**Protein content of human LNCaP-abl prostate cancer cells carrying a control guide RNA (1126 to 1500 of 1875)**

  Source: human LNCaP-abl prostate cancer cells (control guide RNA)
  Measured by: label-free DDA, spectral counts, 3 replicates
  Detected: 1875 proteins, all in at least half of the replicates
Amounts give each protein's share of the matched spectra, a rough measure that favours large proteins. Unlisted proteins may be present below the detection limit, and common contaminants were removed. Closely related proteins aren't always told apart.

  NOC3L – Nucleolar complex protein 3 homolog	0.02%
  MYL12A – Myosin light chain 12A	0.02%
  SUGT1 – Protein SGT1 homolog	0.02%
  PIN1 – Peptidyl-prolyl cis-trans isomerase NIMA-interacting 1	0.02%
  NDUFA8 – NADH dehydrogenase [ubiquinone] 1 alpha subcomplex subunit 8	0.02%
  ARPC4-TTLL3 – Actin-related protein 2/3 complex subunit 4	0.02%
  LAP3 – Cytosol aminopeptidase	0.02%
  SUPT6H – Transcription elongation factor SPT6	0.02%
  AK1 – Adenylate kinase isoenzyme 1	0.02%
  MT-CO2 – Cytochrome c oxidase subunit 2	0.02%
  SHMT1 – Serine hydroxymethyltransferase, cytosolic	0.02%
  MTAP – S-methyl-5'-thioadenosine phosphorylase	0.019%
  UQCRQ – Cytochrome b-c1 complex subunit 8	0.019%
  MPST – 3-mercaptopyruvate sulfurtransferase	0.019%
  EIF4E – Eukaryotic translation initiation factor 4E	0.019%
  RPF2 – Ribosome production factor 2 homolog	0.019%
  RTN3 – Reticulon-3	0.019%
  PAK2 – Serine/threonine-protein kinase PAK 2	0.019%
  YTHDF2 – YTH domain-containing family protein 2	0.019%
  CNPY2 – Protein canopy homolog 2	0.019%
  RBM10 – RNA-binding protein 10	0.019%
  KIF2C – Kinesin-like protein KIF2C	0.019%
  MRTO4 – mRNA turnover protein 4 homolog	0.019%
  GRB2 – Growth factor receptor-bound protein 2	0.019%
  ACYP1 – Acylphosphatase	0.019%
  EXOSC6 – Exosome complex component MTR3	0.019%
  TMED2 – Transmembrane emp24 domain-containing protein 2	0.019%
  UBXN1 – UBX domain-containing protein 1	0.019%
  TK1 – Thymidine kinase	0.019%
  A0A994J4D9 – Exosome complex component RRP41	0.019%
  ISOC1 – Isochorismatase domain-containing protein 1	0.019%
  DDX50 – ATP-dependent RNA helicase DDX50	0.019%
  TIPRL – TIP41-like protein	0.019%
  H3-7 – Histone H3-7	0.019%
  RPA3 – Replication protein A 14 kDa subunit	0.019%
  CMAS – N-acylneuraminate cytidylyltransferase	0.019%
  EML4 – Echinoderm microtubule-associated protein-like 4	0.019%
  NDUFA4 – Cytochrome c oxidase subunit NDUFA4	0.019%
  ARPC3 – Actin-related protein 2/3 complex subunit 3	0.019%
  SNRPD1 – Small nuclear ribonucleoprotein Sm D1	0.019%
  LSM8 – U6 snRNA-associated Sm-like protein LSm8	0.019%
  NTPCR – Chromosome 1 open reading frame 57, isoform CRA_a	0.019%
  TRIR – Telomerase RNA component interacting RNase	0.019%
  SLK – STE20-like serine/threonine-protein kinase	0.019%
  PDCD11 – Protein RRP5 homolog	0.019%
  PSPC1 – Paraspeckle component 1	0.019%
  ACOT1 – Acyl-coenzyme A thioesterase 1	0.019%
  SON – Protein SON	0.019%
  CSTF1 – Cleavage stimulation factor subunit 1	0.019%
  ZC3H15 – Zinc finger CCCH domain-containing protein 15	0.019%
  NEDD8-MDP1 – Ubiquitin-like protein NEDD8	0.019%
  RDH11 – Retinol dehydrogenase 11	0.019%
  CBX1 – Chromobox protein homolog 1	0.019%
  CARHSP1 – Calcium-regulated heat-stable protein 1	0.019%
  SEC13 – Protein SEC13 homolog	0.019%
  CNBP – CCHC-type zinc finger nucleic acid binding protein	0.019%
  TOMM34 – Mitochondrial import receptor subunit TOM34	0.019%
  LYAR – Cell growth-regulating nucleolar protein	0.019%
  BTF3 – Transcription factor BTF3	0.019%
  RAB1B – Ras-related protein Rab-1B	0.019%
  COPS3 – COP9 signalosome complex subunit 3	0.019%
  UFL1 – E3 UFM1-protein ligase 1	0.018%
  CPOX – Oxygen-dependent coproporphyrinogen-III oxidase, mitochondrial	0.018%
  TWF2 – Twinfilin-2	0.017%
  EPPK1 – Epiplakin	0.017%
  CYB5B – Cytochrome b5 type B	0.017%
  CMTR1 – Cap-specific mRNA (nucleoside-2'-O-)-methyltransferase 1	0.017%
  SEC61B – Protein transport protein Sec61 subunit beta	0.017%
  DNM1L – Dynamin-1-like protein	0.017%
  GAR1 – H/ACA ribonucleoprotein complex subunit 1	0.017%
  WDR5 – WD repeat-containing protein 5	0.017%
  IDI1 – Isopentenyl-diphosphate Delta-isomerase 1	0.017%
  MAP2K1 – Dual specificity mitogen-activated protein kinase kinase 1	0.017%
  ADK – Adenosine kinase	0.017%
  QKI – KH domain-containing RNA-binding protein QKI	0.017%
  DBNL – Drebrin-like protein	0.017%
  RBM28 – RNA-binding protein 28	0.017%
  MRPL15 – Large ribosomal subunit protein uL15m	0.017%
  XPO7 – Exportin 7	0.017%
  NPLOC4 – Nuclear protein localization protein 4 homolog	0.017%
  PRPF38B – Pre-mRNA-splicing factor 38B	0.017%
  PPAT – Amidophosphoribosyltransferase	0.017%
  SNX3 – Sorting nexin-3	0.017%
  ENO3 – Beta-enolase	0.017%
  RAB8A – Ras-related protein Rab-8A	0.017%
  PRPSAP1 – Phosphoribosyl pyrophosphate synthase-associated protein 1	0.017%
  AIFM1 – Apoptosis-inducing factor 1, mitochondrial	0.017%
  ARGLU1 – Arginine and glutamate-rich protein 1	0.017%
  MMAB – Corrinoid adenosyltransferase MMAB	0.017%
  ATP5MG – ATP synthase F(0) complex subunit g, mitochondrial	0.017%
  PTRH2 – Peptidyl-tRNA hydrolase 2, mitochondrial	0.017%
  SKIC8 – Superkiller complex protein 8	0.017%
  RPL39 – Large ribosomal subunit protein eL39	0.017%
  CASP3 – Caspase-3	0.017%
  TBCE – Tubulin-specific chaperone E	0.017%
  BOLA2 – BolA-like protein 2	0.017%
  SSR4 – Translocon-associated protein subunit delta	0.017%
  ATP6V1E1 – V-type proton ATPase subunit E 1	0.017%
  WDR77 – Methylosome protein WDR77	0.017%
  SACM1L – Phosphatidylinositol-3-phosphatase SAC1	0.017%
  DDX42 – ATP-dependent RNA helicase DDX42	0.017%
  ARHGEF2 – Rho guanine nucleotide exchange factor 2	0.017%
  NDUFS3 – NADH dehydrogenase [ubiquinone] iron-sulfur protein 3, mitochondrial	0.017%
  BTF3L4 – Transcription factor BTF3 homolog 4	0.017%
  MTDH – Protein LYRIC	0.017%
  COPS8 – COP9 signalosome complex subunit 8	0.017%
  DHFR – Dihydrofolate reductase	0.017%
  IPO4 – Importin-4	0.017%
  LIN7C – Protein lin-7 homolog C	0.017%
  RPS6KA3 – Ribosomal protein S6 kinase alpha-3	0.017%
  RALA – Ras-related protein Ral-A	0.016%
  MAP1B – Microtubule-associated protein 1B	0.016%
  SART3 – Spliceosome associated factor 3, U4/U6 recycling protein	0.016%
  TOP2B – DNA topoisomerase 2-beta	0.016%
  DHX30 – ATP-dependent RNA helicase DHX30	0.016%
  RAB10 – Ras-related protein Rab-10	0.016%
  LIN28B – Lin-28 homolog B	0.016%
  SNRPGP15 – Putative small nuclear ribonucleoprotein G-like protein 15	0.016%
  GNG12 – Guanine nucleotide-binding protein G(I)/G(S)/G(O) subunit gamma-12	0.016%
  TM9SF3 – Transmembrane 9 superfamily member 3	0.016%
  GTF2F2 – General transcription factor IIF subunit 2	0.016%
  SMARCA4 – SMARCA4 isoform 2	0.016%
  PDLIM3 – PDZ and LIM domain protein 3	0.016%
  COTL1 – Coactosin-like protein	0.016%
  ALDH1B1 – Aldehyde dehydrogenase X, mitochondrial	0.016%
  TRA2A – Transformer-2 protein homolog alpha	0.016%
  NRAS – GTPase NRas	0.016%
  NDUFS2 – NADH dehydrogenase [ubiquinone] iron-sulfur protein 2, mitochondrial	0.016%
  SMAP – Small acidic protein	0.016%
  FAM136A – Protein FAM136A	0.016%
  WDR12 – Ribosome biogenesis protein WDR12	0.016%
  DNAJB11 – DnaJ homolog subfamily B member 11	0.016%
  PDXK – Pyridoxal kinase	0.016%
  TUBB3 – Tubulin beta-3 chain	0.016%
  CWC15 – Spliceosome-associated protein CWC15 homolog	0.016%
  DDX23 – Probable ATP-dependent RNA helicase DDX23	0.016%
  MCCC2 – methylcrotonoyl-CoA carboxylase	0.016%
  DUSP3 – Dual specificity protein phosphatase 3	0.016%
  ALDH6A1 – Methylmalonate-semialdehyde/malonate-semialdehyde dehydrogenase [acylating], mitochondrial	0.016%
  QDPR – Dihydropteridine reductase	0.016%
  SEC23IP – SEC23-interacting protein	0.016%
  SRP19 – Signal recognition particle 19 kDa protein	0.016%
  MBNL1 – Muscleblind like splicing regulator 1	0.016%
  NHERF1 – Na(+)/H(+) exchange regulatory cofactor NHE-RF1	0.016%
  ACSL3 – Fatty acid CoA ligase Acsl3	0.016%
  COPE – Coatomer subunit epsilon	0.016%
  NT5DC1 – 5'-nucleotidase domain-containing protein 1	0.016%
  ACAA2 – 3-ketoacyl-CoA thiolase, mitochondrial	0.016%
  KPNA3 – Importin subunit alpha-4	0.016%
  PDCD4 – Programmed cell death protein 4	0.016%
  SPCS2 – Signal peptidase complex subunit 2	0.016%
  DAP3 – Small ribosomal subunit protein mS29	0.016%
  ENO2 – Gamma-enolase	0.016%
  UROD – Uroporphyrinogen decarboxylase	0.014%
  RANBP3 – Ran-binding protein 3	0.014%
  THOP1 – Thimet oligopeptidase	0.014%
  CDK5 – Cyclin-dependent kinase 5	0.014%
  CISD2 – CDGSH iron-sulfur domain-containing protein 2	0.014%
  GPX1 – Glutathione peroxidase 1	0.014%
  CBS – Cystathionine beta-synthase	0.014%
  LSM3 – U6 snRNA-associated Sm-like protein LSm3	0.014%
  SAMHD1 – Deoxynucleoside triphosphate triphosphohydrolase SAMHD1	0.014%
  DNMT1 – DNA (cytosine-5)-methyltransferase	0.014%
  UBE2V2 – Ubiquitin-conjugating enzyme E2 variant 2	0.014%
  PPP1R12A – Protein phosphatase 1 regulatory subunit 12A	0.014%
  NUP205 – Nuclear pore complex protein Nup205	0.014%
  ALDH5A1 – Succinate-semialdehyde dehydrogenase, mitochondrial	0.014%
  CAPRIN1 – Caprin-1	0.014%
  HMGN1 – Non-histone chromosomal protein HMG-14	0.014%
  MCMBP – Mini-chromosome maintenance complex-binding protein	0.014%
  ATP5F1E – ATP synthase F(1) complex subunit epsilon, mitochondrial	0.014%
  DHRS4 – Dehydrogenase/reductase SDR family member 4	0.014%
  ARL8B – ADP-ribosylation factor-like protein 8B	0.014%
  MAD2L1 – Mitotic spindle assembly checkpoint protein MAD2A	0.014%
  CISD1 – CDGSH iron-sulfur domain-containing protein 1	0.014%
  PRRC1 – Protein PRRC1	0.014%
  NTMT1 – N-terminal Xaa-Pro-Lys N-methyltransferase 1	0.014%
  YES1 – Tyrosine-protein kinase	0.014%
  PACSIN2 – Protein kinase C and casein kinase substrate in neurons protein 2	0.014%
  FAM162A – Protein FAM162A	0.014%
  MRPL53 – Large ribosomal subunit protein mL53	0.014%
  CLPP – ATP-dependent Clp protease proteolytic subunit, mitochondrial	0.014%
  LSM2 – U6 snRNA-associated Sm-like protein LSm2	0.014%
  RBX1 – E3 ubiquitin-protein ligase RBX1	0.014%
  PGRMC2 – Membrane-associated progesterone receptor component 2	0.014%
  TMEM109 – Voltage-gated monoatomic cation channel TMEM109	0.014%
  NAE1 – NEDD8-activating enzyme E1 regulatory subunit	0.014%
  CPVL – Probable serine carboxypeptidase CPVL	0.014%
  ARL6IP5 – PRA1 family protein 3	0.014%
  NUDCD2 – NudC domain-containing protein 2	0.014%
  SCO1 – Protein SCO1 homolog, mitochondrial	0.014%
  A0A1B0GU03 – Cathepsin D	0.014%
  CHERP – Calcium homeostasis endoplasmic reticulum protein	0.014%
  SART1 – U4/U6.U5 tri-snRNP-associated protein 1	0.014%
  GNB2 – Guanine nucleotide-binding protein G(I)/G(S)/G(T) subunit beta-2	0.014%
  DDI2 – DNA damage inducible 1 homolog 2	0.014%
  HSPA2 – Heat shock-related 70 kDa protein 2	0.014%
  SH3BGRL – Adapter SH3BGRL	0.014%
  BCCIP – BRCA2 and CDKN1A-interacting protein	0.014%
  MIX23 – Protein MIX23	0.014%
  GGCT – Gamma-glutamylcyclotransferase	0.014%
  NIFK – MKI67 FHA domain-interacting nucleolar phosphoprotein	0.014%
  LRRC40 – Leucine-rich repeat-containing protein 40	0.014%
  GNPNAT1 – Glucosamine 6-phosphate N-acetyltransferase	0.014%
  CARS1 – Cysteine--tRNA ligase, cytoplasmic	0.014%
  EIF1 – Eukaryotic translation initiation factor 1	0.014%
  SMS – Spermine synthase	0.014%
  FTH1 – Ferritin heavy chain	0.014%
  KRR1 – KRR1 small subunit processome component homolog	0.014%
  CYFIP2 – Cytoplasmic FMR1-interacting protein	0.014%
  TPD52 – Tumor protein D52	0.014%
  GNAI3 – Guanine nucleotide-binding protein G(i) subunit alpha-3	0.014%
  RBM17 – Splicing factor 45	0.013%
  RRBP1 – Ribosome-binding protein 1	0.013%
  CMSS1 – Protein CMSS1	0.013%
  PTMA – Prothymosin alpha	0.013%
  ADD1 – Alpha-adducin	0.013%
  ACOT13 – Acyl-coenzyme A thioesterase 13	0.013%
  ATP5ME – ATP synthase F(0) complex subunit e, mitochondrial	0.013%
  CAPNS1 – Calpain small subunit 1	0.013%
  RBM15 – RNA-binding protein 15	0.013%
  TMA16 – Translation machinery-associated protein 16	0.013%
  ACTL6A – Actin-like protein 6A	0.013%
  ACOT9 – Acyl-coenzyme A thioesterase 9, mitochondrial	0.013%
  UQCRB – Cytochrome b-c1 complex subunit 7	0.013%
  S100A10 – Protein S100-A10	0.013%
  RPL37 – Large ribosomal subunit protein eL37	0.013%
  EXOSC9 – Exosome complex component RRP45	0.013%
  REEP5 – Receptor expression-enhancing protein 5	0.013%
  SNX5 – Sorting nexin-5	0.013%
  MID1 – E3 ubiquitin-protein ligase Midline-1	0.013%
  DCUN1D5 – DCN1-like protein 5	0.013%
  CUTC – Copper homeostasis protein cutC homolog	0.013%
  HSPA14 – Heat shock 70 kDa protein 14	0.013%
  PRPF4 – U4/U6 small nuclear ribonucleoprotein Prp4	0.013%
  DHRS7 – Dehydrogenase/reductase 7	0.013%
  ATP2B1 – Plasma membrane calcium-transporting ATPase 1	0.013%
  NDUFB10 – NADH dehydrogenase [ubiquinone] 1 beta subcomplex subunit 10	0.013%
  NPM3 – Nucleoplasmin-3	0.013%
  COPG2 – Coatomer subunit gamma-2	0.013%
  BYSL – Bystin	0.013%
  ADI1 – Acireductone dioxygenase	0.013%
  CARM1 – Histone-arginine methyltransferase CARM1	0.013%
  SRPK1 – SRSF protein kinase 1	0.013%
  TUBG1 – Tubulin gamma chain	0.013%
  CAMK2D – calcium/calmodulin-dependent protein kinase	0.013%
  CALD1 – Caldesmon	0.013%
  LYPLA1 – Acyl-protein thioesterase 1	0.013%
  UBE2D3 – Ubiquitin-conjugating enzyme E2 D3	0.013%
  MOV10 – RNA helicase	0.013%
  DCTD – Deoxycytidylate deaminase	0.013%
  BLVRB – Biliverdin reductase B	0.013%
  NDUFA5 – NADH dehydrogenase [ubiquinone] 1 alpha subcomplex subunit 5	0.013%
  SCAF4 – SR-related and CTD-associated factor 4	0.013%
  MTPN – Myotrophin	0.013%
  FN3KRP – Ketosamine-3-kinase	0.013%
  ACAD9 – Complex I assembly factor ACAD9, mitochondrial	0.013%
  ZC3H11A – Zinc finger CCCH domain-containing protein 11A	0.013%
  SETD7 – Histone-lysine N-methyltransferase SETD7	0.013%
  MACROD1 – Mono-ADP ribosylhydrolase 1	0.013%
  TIMM50 – Mitochondrial import inner membrane translocase subunit TIM50	0.013%
  COPZ1 – Coatomer subunit zeta	0.013%
  GORASP2 – Golgi reassembly-stacking protein 2	0.013%
  PDAP1 – 28 kDa heat- and acid-stable phosphoprotein	0.013%
  IST1 – IST1 homolog	0.013%
  GRHPR – Glyoxylate reductase/hydroxypyruvate reductase	0.013%
  SPAG9 – C-Jun-amino-terminal kinase-interacting protein 4	0.013%
  FAH – Fumarylacetoacetase	0.013%
  MRPS34 – Mitochondrial ribosomal protein S34	0.013%
  HGS – Hepatocyte growth factor-regulated tyrosine kinase substrate	0.013%
  LAMP2 – Lysosome-associated membrane glycoprotein 2	0.013%
  NIT1 – Deaminated glutathione amidase	0.013%
  NUP153 – Nuclear pore complex protein Nup153	0.013%
  SMARCC2 – SWI/SNF related, matrix associated, actin dependent regulator of chromatin subfamily c member 2	0.011%
  GNA13 – Guanine nucleotide-binding protein subunit alpha-13	0.011%
  LIG3 – DNA ligase 3	0.011%
  BAZ1B – Tyrosine-protein kinase BAZ1B	0.011%
  AKR1A1 – Aldo-keto reductase family 1 member A1	0.011%
  NAPA – Alpha-soluble NSF attachment protein	0.011%
  UCHL5 – Ubiquitin carboxyl-terminal hydrolase	0.011%
  DAD1 – Dolichyl-diphosphooligosaccharide--protein glycosyltransferase subunit DAD1	0.011%
  ARPC1A – Actin-related protein 2/3 complex subunit 1A	0.011%
  CHMP1A – Charged multivesicular body protein 1A	0.011%
  MRPS23 – Small ribosomal subunit protein mS23	0.011%
  ARF4 – ADP-ribosylation factor 4	0.011%
  TMEM97 – Sigma intracellular receptor 2	0.011%
  CPT2 – Carnitine O-palmitoyltransferase 2, mitochondrial	0.011%
  MTCH1 – Mitochondrial carrier homolog 1	0.011%
  SPCS3 – Signal peptidase complex subunit 3	0.011%
  APEH – Acylamino-acid-releasing enzyme	0.011%
  TSR1 – Pre-rRNA-processing protein TSR1 homolog	0.011%
  AP3B1 – AP-3 complex subunit beta-1	0.011%
  TPX2 – Targeting protein for Xklp2	0.011%
  MYO6 – Unconventional myosin-VI	0.011%
  CTNNB1 – Catenin beta 1	0.011%
  HMGA2 – High mobility group AT-hook 2	0.011%
  UQCR10 – Cytochrome b-c1 complex subunit 9	0.011%
  BOP1 – Ribosome biogenesis protein BOP1	0.011%
  HTATSF1 – 17S U2 SnRNP complex component HTATSF1	0.011%
  RAD21 – Double-strand-break repair protein rad21 homolog	0.011%
  GNS – Glucosamine (N-acetyl)-6-sulfatase	0.011%
  EMG1 – Ribosomal RNA small subunit methyltransferase NEP1	0.011%
  A0A1W2PRB8 – Cofactor required for Sp1 transcriptional activation subunit 6	0.011%
  FRG1 – Protein FRG1	0.011%
  BAG6 – Large proline-rich protein BAG6	0.011%
  GLA – Alpha-galactosidase	0.011%
  PHAX – Phosphorylated adapter RNA export protein	0.011%
  ZYX – Zyxin	0.011%
  MRPL38 – Large ribosomal subunit protein mL38	0.011%
  MRPS22 – Small ribosomal subunit protein mS22	0.011%
  AMOT – Angiomotin	0.011%
  RAVER1 – Ribonucleoprotein PTB-binding 1	0.011%
  PPP6C – Serine/threonine-protein phosphatase 6 catalytic subunit	0.011%
  SULT1A1 – Sulfotransferase 1A1	0.011%
  CHMP5 – Charged multivesicular body protein 5	0.011%
  NIPSNAP2 – Protein NipSnap homolog 2	0.011%
  AKAP12 – A-kinase anchor protein 12	0.011%
  RAB5A – Ras-related protein Rab-5A	0.011%
  NCLN – BOS complex subunit NCLN	0.011%
  UNC45A – Protein unc-45 homolog A	0.011%
  NOSIP – Nitric oxide synthase-interacting protein	0.011%
  RAB13 – Ras-related protein Rab-13	0.011%
  LSM12 – LSM12 homolog	0.011%
  MTX1 – Metaxin-1	0.011%
  NCBP2 – Nuclear cap-binding protein subunit 2	0.011%
  DDX39A – ATP-dependent RNA helicase DDX39A	0.011%
  PCBD1 – Pterin-4-alpha-carbinolamine dehydratase	0.011%
  CORO1B – Coronin-1B	0.011%
  USP10 – Ubiquitin carboxyl-terminal hydrolase 10	0.011%
  SUPT4H1 – Transcription elongation factor SPT4	0.011%
  DNAJC11 – DnaJ homolog subfamily C member 11	0.011%
  DRG2 – Developmentally-regulated GTP-binding protein 2	0.011%
  SRPRA – Signal recognition particle receptor subunit alpha	0.011%
  RPLP1 – Large ribosomal subunit protein P1	0.011%
  TOR1AIP1 – Torsin-1A-interacting protein 1	0.011%
  UGDH – UDP-glucose 6-dehydrogenase	0.011%
  PPIG – Peptidyl-prolyl cis-trans isomerase G	0.011%
  MARCKS – Myristoylated alanine-rich C-kinase substrate	0.011%
  CDK2 – Cyclin-dependent kinase 2	0.011%
  UBR4 – E3 ubiquitin-protein ligase UBR4	0.0098%
  COPS5 – COP9 signalosome complex subunit 5	0.0097%
  MRPS31 – Small ribosomal subunit protein mS31	0.0097%
  RRP15 – RRP15-like protein	0.0097%
  NCKAP1 – Nck-associated protein 1	0.0097%
  POLR2B – DNA-directed RNA polymerase II subunit RPB2	0.0096%
  ILK – Scaffold protein ILK	0.0096%
  GET3 – ATPase GET3	0.0096%
  QPRT – Nicotinate-nucleotide pyrophosphorylase [carboxylating]	0.0096%
  COX7A2 – Cytochrome c oxidase subunit 7A2, mitochondrial	0.0096%
  ATP5MK – ATP synthase F(0) complex subunit k, mitochondrial	0.0096%
  TMEM33 – Transmembrane protein 33	0.0096%
  NDUFB9 – NADH dehydrogenase [ubiquinone] 1 beta subcomplex subunit 9	0.0095%
  SLC7A1 – High affinity cationic amino acid transporter 1	0.0095%
  AP3D1 – AP-3 complex subunit delta	0.0095%
  TMED7 – Transmembrane emp24 domain-containing protein 7	0.0095%
  SCAMP3 – Secretory carrier-associated membrane protein 3	0.0095%
  ANXA4 – Annexin A4	0.0095%
  VBP1 – Prefoldin subunit 3	0.0095%
  THYN1 – Thymocyte nuclear protein 1	0.0095%
  UBA3 – NEDD8-activating enzyme E1 catalytic subunit	0.0095%
  MMUT – Methylmalonyl-CoA mutase, mitochondrial	0.0095%
  MRPS7 – Small ribosomal subunit protein uS7m	0.0095%
  TSPAN3 – Tetraspanin-3	0.0095%
  FKBP10 – Peptidyl-prolyl cis-trans isomerase FKBP10	0.0095%
  DTD1 – D-aminoacyl-tRNA deacylase 1	0.0095%
  LAMP1 – Lysosome-associated membrane glycoprotein 1	0.0095%
  ATP5F1D – ATP synthase F(1) complex subunit delta, mitochondrial	0.0095%
  GNG5 – Guanine nucleotide-binding protein G(I)/G(S)/G(O) subunit gamma-5	0.0095%
  TUBB2A – Tubulin beta-2A chain	0.0095%
  METAP1 – Methionine aminopeptidase 1	0.0095%
  LSM7 – U6 snRNA-associated Sm-like protein LSm7	0.0095%
  SREK1 – Splicing regulatory glutamine/lysine-rich protein 1	0.0095%
  CWF19L1 – CWF19-like protein 1	0.0095%
  CAPN1 – Calpain-1 catalytic subunit	0.0095%
  CPSF3 – Cleavage and polyadenylation specificity factor subunit 3	0.0095%